# GTP-binding protein YPT10 (YPT10) in Saccharomyces cerevisiae

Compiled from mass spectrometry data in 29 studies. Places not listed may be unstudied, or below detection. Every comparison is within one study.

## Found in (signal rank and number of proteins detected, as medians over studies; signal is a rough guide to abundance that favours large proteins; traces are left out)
- cultured cells — #2300 of 3800 (26 studies, middle half 2000 to 2500)

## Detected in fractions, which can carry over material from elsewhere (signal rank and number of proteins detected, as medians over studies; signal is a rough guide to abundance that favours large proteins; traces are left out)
- cultured cells, ER membranes, Rtn1 immunoisolation — #370 of 2300 (1 study)
- cultured cells, ER membranes, Elo3 immunoisolation — #380 of 2100 (1 study)
- cultured cells, vacuolar membrane — #420 of 2600 (1 study)
- cultured cells, vacuoles — #580 of 2100 (1 study)
- cultured cells, mitochondria — #1200 of 4100 (1 study)

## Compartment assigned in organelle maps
- cytosol (UniProt gives cell membrane and vesicle) — yeast cells

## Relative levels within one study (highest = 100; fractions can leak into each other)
- fractions of cultured cells: ER membranes, Rtn1 immunoisolation 100, carbonate-washed membranes 58, crude membranes 26, whole 17
- fractions of cultured cells: 6,000 g pellet 100, 3,000 g pellet 83, 12,000 g pellet 79, 1,000 g pellet 77, down to 78,000 g pellet 6

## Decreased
- clarified lysate of Saccharomyces cerevisiae BY4742 cells from log-phase culture | desiccated and rehydrated soluble fraction vs total lysate | 2.3x (n=3)

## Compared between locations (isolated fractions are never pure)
- Saccharomyces cerevisiae cells expressing Elo3 bait grown in SCD complete medium | Elo3-isolated ER membranes vs whole cell lysate | 8.4x higher (n=3)
- Saccharomyces cerevisiae cells expressing Rtn1 bait grown in SCD complete medium | Rtn1-isolated ER membranes vs whole cell lysate | 8x higher (n=3)